TGGT1_205558 (NAC domain-containing protein) in Toxoplasma gondii [S7W330]

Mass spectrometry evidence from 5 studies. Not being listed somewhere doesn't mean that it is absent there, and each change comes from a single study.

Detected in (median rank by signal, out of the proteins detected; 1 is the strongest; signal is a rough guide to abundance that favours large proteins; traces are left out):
- cultured cells; no. 210 of 2600 (1 study)
- tachyzoites; no. 300 of 4400 (3 studies, 210 to 330)

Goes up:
- cultured human cells | Toxoplasma gondii infection vs uninfected | quantified only in infected (n=6)